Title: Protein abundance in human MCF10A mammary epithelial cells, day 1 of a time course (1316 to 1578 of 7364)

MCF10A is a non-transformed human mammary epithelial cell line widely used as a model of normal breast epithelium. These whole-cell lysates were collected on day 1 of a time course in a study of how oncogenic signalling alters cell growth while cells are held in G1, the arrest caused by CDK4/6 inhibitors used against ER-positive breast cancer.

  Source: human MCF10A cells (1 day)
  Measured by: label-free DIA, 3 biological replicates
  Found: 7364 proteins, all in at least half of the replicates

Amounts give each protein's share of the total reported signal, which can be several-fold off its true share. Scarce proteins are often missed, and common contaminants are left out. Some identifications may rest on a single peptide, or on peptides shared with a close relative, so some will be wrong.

symbol	protein	share (ppm)
BMS1	Ribosome biogenesis protein BMS1 homolog	92
DNAJC13	DnaJ homolog subfamily C member 13	92
NDUFV2	NADH dehydrogenase [ubiquinone] flavoprotein 2, mitochondrial	92
SAE1	SUMO-activating enzyme subunit 1	92
MYDGF	Myeloid-derived growth factor	92
SAFB	Scaffold attachment factor B1	92
HDGFL2	Hepatoma-derived growth factor-related protein 2	92
SRPRB	Signal recognition particle receptor subunit beta	92
SEC24A	Protein transport protein Sec24A	91
TRIM4	E3 ubiquitin-protein ligase TRIM4	91
IGF2BP2	Insulin-like growth factor 2 mRNA-binding protein 2	91
THOC2	THO complex subunit 2	91
NOP16	Nucleolar protein 16	91
CUL2	Cullin-2	91
LSM3	U6 snRNA-associated Sm-like protein LSm3	90
PDLIM4	PDZ and LIM domain protein 4	90
TUBG1	Tubulin gamma-1 chain	90
CYB5B	Cytochrome b5 type B	90
MRPS35	Small ribosomal subunit protein mS35	90
SRSF11	Serine/arginine-rich splicing factor 11	90
UFL1	E3 UFM1-protein ligase 1	90
CAP2	Adenylyl cyclase-associated protein 2	90
IFI16	Gamma-interferon-inducible protein 16	90
TOR1AIP1	Torsin-1A-interacting protein 1	89
POLDIP2	Polymerase delta-interacting protein 2	89
MARCKS	Myristoylated alanine-rich C-kinase substrate	89
UGDH	UDP-glucose 6-dehydrogenase	89
CTSB	Cathepsin B	89
SPTBN2	Spectrin beta chain, non-erythrocytic 2	89
LAMP1	Lysosome-associated membrane glycoprotein 1	89
TIMM44	Mitochondrial import inner membrane translocase subunit TIM44	89
TSG101	Tumor susceptibility gene 101 protein	89
IDH2	Isocitrate dehydrogenase [NADP], mitochondrial	89
HEXB	Beta-hexosaminidase subunit beta	89
P4HA2	Prolyl 4-hydroxylase subunit alpha-2	88
DTYMK	Thymidylate kinase	88
PSPC1	Paraspeckle component 1	88
ARPC5L	Actin-related protein 2/3 complex subunit 5-like protein	88
STOM	Stomatin	88
CCNB1	G2/mitotic-specific cyclin-B1	88
NAA10	N-alpha-acetyltransferase 10	88
MTPN	Myotrophin	88
NENF	Neudesin	88
TIMM13	Mitochondrial import inner membrane translocase subunit Tim13	88
SCAMP3	Secretory carrier-associated membrane protein 3	87
TRMT10C	tRNA methyltransferase 10 homolog C	87
NUP107	Nuclear pore complex protein Nup107	87
POLR1A	DNA-directed RNA polymerase I subunit RPA1	87
COX7A2	Cytochrome c oxidase subunit 7A2, mitochondrial	87
SRP9	Signal recognition particle 9 kDa protein	87
TTC1	Tetratricopeptide repeat protein 1	87
MSH6	DNA mismatch repair protein Msh6	87
DCPS	m7GpppX diphosphatase	87
VWA8	von Willebrand factor A domain-containing protein 8	87
SERPINB1	Leukocyte elastase inhibitor	86
CRKL	Crk-like protein	86
SKIC3	Superkiller complex protein 3	86
SNX1	Sorting nexin-1	86
OXSR1	Serine/threonine-protein kinase OSR1	86
ZMPSTE24	CAAX prenyl protease 1 homolog	86
VPS13C	Intermembrane lipid transfer protein VPS13C	85
PPP1R7	Protein phosphatase 1 regulatory subunit 7	85
NOLC1	Nucleolar and coiled-body phosphoprotein 1	85
TST	Thiosulfate sulfurtransferase	85
PDCL3	Phosducin-like protein 3	85
UBE3A	Ubiquitin-protein ligase E3A	85
UFD1	Ubiquitin recognition factor in ER-associated degradation protein 1	85
NUP133	Nuclear pore complex protein Nup133	85
PPP1CA	Serine/threonine-protein phosphatase PP1-alpha catalytic subunit	85
CNPY2	Protein canopy homolog 2	85
CCDC124	Coiled-coil domain-containing protein 124	85
NDUFB4	NADH dehydrogenase [ubiquinone] 1 beta subcomplex subunit 4	85
RABGGTA	Geranylgeranyl transferase type-2 subunit alpha	85
CSRP1	Cysteine and glycine-rich protein 1	84
THOP1	Thimet oligopeptidase	84
CDH3	Cadherin-3	84
SON	Protein SON	84
DDX54	ATP-dependent RNA helicase DDX54	84
ENAH	Protein enabled homolog	84
APEX1	DNA repair nuclease/redox regulator APEX1	84
SH3GL1	Endophilin-A2	84
FAM98A	Protein FAM98A	84
ELAC2	Zinc phosphodiesterase ELAC protein 2	84
EEF1E1	Eukaryotic translation elongation factor 1 epsilon-1	84
MYO6	Unconventional myosin-6	84
GSPT2	Eukaryotic peptide chain release factor GTP-binding subunit ERF3B	84
GGCT	Gamma-glutamylcyclotransferase	84
KPNA3	Importin subunit alpha-4	84
RBM4	RNA-binding protein 4	83
NLN	Neurolysin, mitochondrial	83
SRSF6	Serine/arginine-rich splicing factor 6	83
ESYT2	Extended synaptotagmin-2	83
EXOSC10	Exosome complex component 10	83
RALY	RNA-binding protein Raly	83
PRKAR2A	cAMP-dependent protein kinase type II-alpha regulatory subunit	83
CTNNA2	Catenin alpha-2	83
RPL37A	Large ribosomal subunit protein eL43	83
LSS	Lanosterol synthase	83
VBP1	Prefoldin subunit 3	83
RRS1	Ribosome biogenesis regulatory protein homolog	83
UTP14A	U3 small nucleolar RNA-associated protein 14 homolog A	83
DIABLO	Diablo IAP-binding mitochondrial protein	83
GIT1	ARF GTPase-activating protein GIT1	82
TUBGCP2	Gamma-tubulin complex component 2	82
NUP50	Nuclear pore complex protein Nup50	82
EDF1	Endothelial differentiation-related factor 1	82
MRPS7	Small ribosomal subunit protein uS7m	82
MRPL15	Large ribosomal subunit protein uL15m	82
CARM1	Histone-arginine methyltransferase CARM1	82
TFIP11	Tuftelin-interacting protein 11	82
ACSL1	Long-chain-fatty-acid--CoA ligase 1	81
RPL7L1	Ribosomal protein uL30-like	81
TIMM8A	Mitochondrial import inner membrane translocase subunit Tim8 A	81
HRAS	GTPase HRas	81
TES	Testin	81
SEC23IP	SEC23-interacting protein	81
DYNLRB1	Dynein light chain roadblock-type 1	81
CASP8	Caspase-8	81
PUM3	Pumilio homolog 3	81
TXLNA	Alpha-taxilin	81
TRIM16	Tripartite motif-containing protein 16	80
STK10	Serine/threonine-protein kinase 10	80
MRPS27	Small ribosomal subunit protein mS27	80
ACBD3	Golgi resident protein GCP60	80
SUMO2	Small ubiquitin-related modifier 2	80
LAMC1	Laminin subunit gamma-1	80
UFM1	Ubiquitin-fold modifier 1	80
PSAP	Prosaposin	80
GYS1	Glycogen [starch] synthase, muscle	80
IRF2BPL	Probable E3 ubiquitin-protein ligase IRF2BPL	80
GRHPR	Glyoxylate reductase/hydroxypyruvate reductase	80
SYAP1	Synapse-associated protein 1	80
NIT2	Omega-amidase NIT2	80
QDPR	Dihydropteridine reductase	80
DDX23	Probable ATP-dependent RNA helicase DDX23	79
NUTF2	Nuclear transport factor 2	79
ATOX1	Copper transport protein ATOX1	79
SEC11A	Signal peptidase complex catalytic subunit SEC11A	79
MRPL37	Large ribosomal subunit protein mL37	79
DOCK5	Dedicator of cytokinesis protein 5	79
HK2	Hexokinase-2	79
PCNP	PEST proteolytic signal-containing nuclear protein	79
CRK	Adapter molecule crk	79
SMU1	WD40 repeat-containing protein SMU1	79
ADRM1	Proteasomal ubiquitin receptor ADRM1	79
MAP7D1	MAP7 domain-containing protein 1	78
SART3	Spliceosome associated factor 3, U4/U6 recycling protein	78
SOD2	Superoxide dismutase [Mn], mitochondrial	78
PPAT	Amidophosphoribosyltransferase	78
PTK2	Focal adhesion kinase 1	78
PON2	Paraoxonase 2, isoform CRA_a	78
ZFR	Zinc finger RNA-binding protein	78
DNAJC8	DnaJ homolog subfamily C member 8	78
CEBPZ	CCAAT/enhancer-binding protein zeta	78
ZC3HAV1	Zinc finger CCCH-type antiviral protein 1	78
HMGB3	High mobility group protein B3	78
EIF2B2	Translation initiation factor eIF2B subunit beta	78
ADK	Adenosine kinase	78
NDUFB10	NADH dehydrogenase [ubiquinone] 1 beta subcomplex subunit 10	78
NUP153	Nuclear pore complex protein Nup153	78
MTHFD2	Bifunctional methylenetetrahydrofolate dehydrogenase/cyclohydrolase, mitochondrial	77
NCEH1	Neutral cholesterol ester hydrolase 1	77
DIP2B	Disco-interacting protein 2 homolog B	77
ITGA5	Integrin alpha-5	77
CHMP1A	Charged multivesicular body protein 1a	77
MDN1	Midasin	77
SGTA	Small glutamine-rich tetratricopeptide repeat-containing protein alpha	77
MANF	Mesencephalic astrocyte-derived neurotrophic factor	77
DCTPP1	dCTP pyrophosphatase 1	77
FHOD1	FH1/FH2 domain-containing protein 1	77
MCFD2	Multiple coagulation factor deficiency protein 2	77
ARHGEF7	Rho guanine nucleotide exchange factor 7	77
RBM25	RNA-binding protein 25	77
COPS3	COP9 signalosome complex subunit 3	77
FAM83A	Protein FAM83A	77
NMT1	Glycylpeptide N-tetradecanoyltransferase 1	76
SKIC2	Superkiller complex protein 2	76
OCIAD2	OCIA domain-containing protein 2	76
COG5	Conserved oligomeric Golgi complex subunit 5	76
LAMP2	Lysosome-associated membrane glycoprotein 2	76
TIPRL	TIP41-like protein	76
MRPL45	Large ribosomal subunit protein mL45	76
MRPL39	Large ribosomal subunit protein mL39	76
SHC1	SHC-transforming protein 1	76
SEC22B	Vesicle-trafficking protein SEC22b	76
KPNA6	Importin subunit alpha-7	76
SLC4A2	Anion exchange protein 2	76
XPO7	Exportin-7	76
NUFIP2	FMR1-interacting protein NUFIP2	76
EBP	3-beta-hydroxysteroid-Delta(8),Delta(7)-isomerase	76
MPRIP	Myosin phosphatase Rho-interacting protein	76
GTF3C1	General transcription factor 3C polypeptide 1	76
CCDC47	PAT complex subunit CCDC47	76
DIS3L2	DIS3-like exonuclease 2	76
NIFK	MKI67 FHA domain-interacting nucleolar phosphoprotein	76
IKBKG	NF-kappa-B essential modulator	76
CTBP1	C-terminal-binding protein 1	76
RAC2	Ras-related C3 botulinum toxin substrate 2	75
PRPF40A	Pre-mRNA-processing factor 40 homolog A	75
CC2D1A	Coiled-coil and C2 domain-containing protein 1A	75
DDX47	Probable ATP-dependent RNA helicase DDX47	75
GOLGA2	Golgin subfamily A member 2	75
NHLRC2	NHL repeat-containing protein 2	75
CERS2	Ceramide synthase 2	75
ZPR1	Zinc finger protein ZPR1	75
CCAR1	Cell division cycle and apoptosis regulator protein 1	75
MTOR	Serine/threonine-protein kinase mTOR	75
OGA	Protein O-GlcNAcase	75
BAZ1B	Tyrosine-protein kinase BAZ1B	74
ACTL6A	Actin-like protein 6A	74
TBL3	Transducin beta-like protein 3	74
WDR12	Ribosome biogenesis protein WDR12	74
NDUFAB1	Acyl carrier protein, mitochondrial	74
RALB	Ras-related protein Ral-B	74
IRF6	Interferon regulatory factor 6	74
MAGOHB	Protein mago nashi homolog 2	74
PBDC1	Protein PBDC1	74
DNAJB11	DnaJ homolog subfamily B member 11	74
DNAAF5	Dynein axonemal assembly factor 5	74
TOP2A	DNA topoisomerase 2-alpha	74
COPS5	COP9 signalosome complex subunit 5	74
CPNE1	Copine-1	74
PAPOLA	Poly(A) polymerase alpha	73
CSK	Tyrosine-protein kinase CSK	73
NEBL	Nebulette	73
TNPO2	Transportin-2	73
RRP9	U3 small nucleolar RNA-interacting protein 2	73
YAP1	Transcriptional coactivator YAP1	73
LYPLA1	Acyl-protein thioesterase 1	73
PMM2	Phosphomannomutase 2	73
BYSL	Bystin	73
DHCR7	7-dehydrocholesterol reductase	73
CPSF1	Cleavage and polyadenylation specificity factor subunit 1	73
HSPA2	Heat shock-related 70 kDa protein 2	73
TMX1	Thioredoxin-related transmembrane protein 1	73
FAR1	Fatty acyl-CoA reductase 1	73
CLPP	ATP-dependent Clp protease proteolytic subunit, mitochondrial	72
TBRG4	FAST kinase domain-containing protein 4	72
BPNT1	3'(2'),5'-bisphosphate nucleotidase 1	72
ATP2B1	Plasma membrane calcium-transporting ATPase 1	72
RIC8A	Chaperone Ric-8A	72
CDC73	Parafibromin	72
SNRPF	Small nuclear ribonucleoprotein F	72
GIGYF2	GRB10-interacting GYF protein 2	72
AHCTF1	Protein ELYS	72
MLKL	Mixed lineage kinase domain-like protein	72
CUTA	Protein CutA	72
NUP160	Nuclear pore complex protein Nup160	72
EXOC4	Exocyst complex component 4	72
ACTN2	Alpha-actinin-2	71
CHMP4B	Charged multivesicular body protein 4b	71
RB1	Retinoblastoma-associated protein	71
PGRMC1	Membrane-associated progesterone receptor component 1	71
TMEM165	Putative divalent cation/proton antiporter TMEM165	71
RRAS2	Ras-related protein R-Ras2	71
OCIAD1	OCIA domain-containing protein 1	71
NAE1	NEDD8-activating enzyme E1 regulatory subunit	71
RBM12	RNA-binding protein 12	71
MRPS9	Small ribosomal subunit protein uS9m	71
RRP1B	Ribosomal RNA processing protein 1 homolog B	71
UBLCP1	Ubiquitin-like domain-containing CTD phosphatase 1	71
NDUFAF2	NADH dehydrogenase [ubiquinone] 1 alpha subcomplex assembly factor 2	71
EPS15L1	Epidermal growth factor receptor substrate 15-like 1	71